**Proximity biotinylation around overexpressed Pex3 in Saccharomyces cerevisiae**

Pex3 is a peroxisomal membrane protein that helps insert other membrane proteins into peroxisomes and takes part in pexophagy and organelle contact sites; at high levels it makes peroxisomes cluster with lipid droplets. Yeast cells overexpressing Pex3 fused at its cytosolic C-terminus to the biotin ligase TurboID were given biotin, and biotinylated proteins were captured on streptavidin. The comparison is with cells overexpressing untagged Pex3 under the same promoter and biotin treatment, so proteins enriched in the test lie near the bait rather than binding the beads nonspecifically.

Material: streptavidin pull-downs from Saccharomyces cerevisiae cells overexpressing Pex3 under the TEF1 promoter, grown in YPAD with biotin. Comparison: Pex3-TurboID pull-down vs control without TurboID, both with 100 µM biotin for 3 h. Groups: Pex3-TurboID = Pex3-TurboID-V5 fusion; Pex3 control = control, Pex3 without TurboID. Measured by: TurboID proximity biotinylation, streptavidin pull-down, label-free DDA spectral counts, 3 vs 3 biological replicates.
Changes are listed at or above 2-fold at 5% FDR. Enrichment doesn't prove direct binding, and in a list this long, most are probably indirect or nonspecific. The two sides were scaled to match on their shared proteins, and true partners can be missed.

Of 956 proteins compared, 102 were enriched.

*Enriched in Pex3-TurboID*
* FAB1, 1-phosphatidylinositol 3-phosphate 5-kinase FAB1 | 38×, 3/3 agree
* MDH3, Malate dehydrogenase, peroxisomal | 24×, 3/3 agree
* PEX25, Peroxisomal membrane protein PEX25 | 19×, 3/3 agree
* PEX3, Peroxisomal biogenesis factor 3 | 17×, 3/3 agree
* KES1, Oxysterol-binding protein homolog 4 | 14×, 3/3 agree
* NSP1, Nucleoporin NSP1 | 11×, 3/3 agree
* FAA4, Long-chain-fatty-acid--CoA ligase 4 | 11×, 3/3 agree
* IST2, Increased sodium tolerance protein 2 | 9.6×, 3/3 agree
* YMR099C, Glucose-6-phosphate 1-epimerase | 8.8×, 3/3 agree
* ERG6, Sterol 24-C-methyltransferase ERG6 | 8.2×, 3/3 agree
* KKQ8, Probable serine/threonine-protein kinase KKQ8 | 8.1×, 3/3 agree
* RPN11, Ubiquitin carboxyl-terminal hydrolase RPN11 | 8×, 3/3 agree
* CAJ1, Protein CAJ1 | 7.8×, 3/3 agree
* RCK2, Serine/threonine-protein kinase RCK2 | 6.8×, 3/3 agree
* SUP45, Eukaryotic peptide chain release factor subunit 1 | 6.8×, 3/3 agree
* ERG11, Lanosterol 14-alpha demethylase CYP51 | 6.5×, 3/3 agree
* RNR2, Ribonucleoside-diphosphate reductase small chain 1 | 6.2×, 3/3 agree
* CCT4, T-complex protein 1 subunit delta | 6×, 3/3 agree
* GCS1, ADP-ribosylation factor GTPase-activating protein GCS1 | 5.2×, 3/3 agree
* GUA1, GMP synthase [glutamine-hydrolyzing] | 4.4×, 3/3 agree
* IMD2/IMD1, Inosine-5'-monophosphate dehydrogenase 2 | 3.2×, 3/3 agree

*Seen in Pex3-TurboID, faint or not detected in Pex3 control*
* PEX19, Peroxisomal membrane protein import receptor PEX19 | 3/3 replicates
* SAP1, Protein SAP1 | 3/3 replicates
* BCK1, Serine/threonine-protein kinase BCK1/SLK1/SSP31 | 3/3 replicates
* TGL4, Triacylglycerol lipase 4 | 3/3 replicates
* DBF2, Cell cycle protein kinase DBF2 | 3/3 replicates
* AVO1, Target of rapamycin complex 2 subunit AVO1 | 3/3 replicates
* REX2, Oligoribonuclease, mitochondrial | 3/3 replicates
* AKL1, Serine/threonine-protein kinase AKL1 | 3/3 replicates
* TAF1, Transcription initiation factor TFIID subunit 1 | 3/3 replicates
* MRX9, MIOREX complex component 9 | 3/3 replicates
* PEX14, Peroxisomal membrane protein PEX14 | 3/3 replicates
* HAA1, Transcriptional activator HAA1 | 3/3 replicates
* PIB2, Glutamine sensor PIB2 | 3/3 replicates
* MTC1, Maintenance of telomere capping protein 1 | 3/3 replicates
* NUS1, Dehydrodolichyl diphosphate synthase complex subunit NUS1 | 3/3 replicates
* LTV1, Protein LTV1 | 3/3 replicates
* CRZ1, Transcriptional regulator CRZ1 | 3/3 replicates
* MDV1, Mitochondrial division protein 1 | 3/3 replicates
* YMR124W, Uncharacterized protein YMR124W | 3/3 replicates
* TGL5, Triacylglycerol lipase 5 | 3/3 replicates
* ACF4, Assembly-complementing factor 4 | 3/3 replicates
* PMU1, Probable phosphoglycerate mutase PMU1 | 3/3 replicates
* YKT6, Synaptobrevin homolog YKT6 | 3/3 replicates
* YDR239C, Uncharacterized protein YDR239C | 3/3 replicates
* PBP1, PAB1-binding protein 1 | 3/3 replicates
* NUP53, Nucleoporin NUP53 | 3/3 replicates
* TSC10, 3-ketodihydrosphingosine reductase TSC10 | 3/3 replicates
* MFB1, Mitochondrial F-box protein MFB1 | 3/3 replicates
* BNI4, Protein BNI4 | 3/3 replicates
* GLO3, ADP-ribosylation factor GTPase-activating protein GLO3 | 3/3 replicates
* LDO45, Lipid droplet organization protein LDO45 | 3/3 replicates
* TCD2, tRNA threonylcarbamoyladenosine dehydratase 2 | 3/3 replicates
* PAL1, Protein PAL1 | 3/3 replicates
* DNM1, Dynamin-related protein DNM1 | 3/3 replicates
* VPS35, Vacuolar protein sorting-associated protein 35 | 3/3 replicates
* MPS2, Monopolar spindle protein 2 | 3/3 replicates
* EHT1, Medium-chain fatty acid ethyl ester synthase/esterase 2 | 3/3 replicates
* PDX1, Pyruvate dehydrogenase complex protein X component, mitochondrial | 3/3 replicates
* NUP60, Nucleoporin NUP60 | 3/3 replicates
* KIN4, Serine/threonine-protein kinase KIN4 | 3/3 replicates
* NUP133, Nucleoporin NUP133 | 3/3 replicates
* ENT3, Epsin-3 | 3/3 replicates
* PSP2, Protein PSP2 | 3/3 replicates
* HRR25, Casein kinase I homolog HRR25 | 3/3 replicates
* TOD6, Transcriptional regulatory protein TOD6 | 3/3 replicates
* BSP1, F-actin capping regulator BSP1 | 3/3 replicates
* INP2, Inheritance of peroxisomes protein 2 | 3/3 replicates
* CCP1, Cytochrome c peroxidase, mitochondrial | 3/3 replicates
* NOG2, Nucleolar GTP-binding protein 2 | 3/3 replicates
* MTC4, Maintenance of telomere capping protein 4 | 3/3 replicates
* FRT1, Protein HPH1 | 3/3 replicates
* TGL1, Sterol esterase TGL1 | 3/3 replicates
* MHP1, MAP-homologous protein 1 | 3/3 replicates
* YSP2, Membrane-anchored lipid-binding protein YSP2 | 3/3 replicates
* HSL1, Probable serine/threonine-protein kinase HSL1 | 3/3 replicates
* YER034W, Uncharacterized protein YER034W | 3/3 replicates
* INP1, Inheritance of peroxisomes protein 1 | 3/3 replicates
* BIT61, Target of rapamycin complex 2 subunit BIT61 | 3/3 replicates
* NUP1, Nucleoporin NUP1 | 3/3 replicates
* CAF4, CCR4-associated factor 4 | 3/3 replicates
* VPS13, Intermembrane lipid transfer protein VPS13 | 3/3 replicates
* RAD2, DNA repair protein RAD2 | 3/3 replicates
* AQR1, Probable transporter AQR1 | 3/3 replicates
* TOM70, Mitochondrial import receptor subunit TOM70 | 3/3 replicates
* RET2, Coatomer subunit delta | 3/3 replicates
* BUD2, Inhibitory regulator protein BUD2/CLA2 | 3/3 replicates
* YND1, Golgi apyrase | 3/3 replicates
* HSP42, Heat shock protein 42 | 3/3 replicates
* SER2, Phosphoserine phosphatase | 3/3 replicates
* GIS4, Protein GIS4 | 3/3 replicates
* NMD3, 60S ribosomal export protein NMD3 | 3/3 replicates
* NSG1, Protein NSG1 | 3/3 replicates
* NVJ1, Nucleus-vacuole junction protein 1 | 3/3 replicates
* ARO3, Phospho-2-dehydro-3-deoxyheptonate aldolase, phenylalanine-inhibited | 3/3 replicates
* AIM21, Altered inheritance of mitochondria protein 21 | 3/3 replicates
* HEM15, Ferrochelatase, mitochondrial | 3/3 replicates
* MCY1, Putative mitochondrial cysteine synthase | 3/3 replicates
* PET10, Protein PET10 | 3/3 replicates
* HEH2, Inner nuclear membrane protein HEH2 | 3/3 replicates
* EIS1, Eisosome protein 1 | 3/3 replicates
* BRO1, Vacuolar-sorting protein BRO1 | 3/3 replicates

Pex3's known partner Pex19 is enriched, along with the peroxisomal membrane proteins Pex14 and Pex25 and the peroxisomal malate dehydrogenase Mdh3. Lipid droplet and sterol-handling proteins such as Erg6, Faa4 and the lipase Tgl4 also appear, in line with peroxisome–lipid droplet contacts. So do the ER–plasma membrane tether Ist2 and the oxysterol-binding lipid-transfer protein Kes1. Proximity labelling marks neighbours within a few nanometres rather than direct binders, and the overexpressed bait may also visit other membranes on its way to peroxisomes.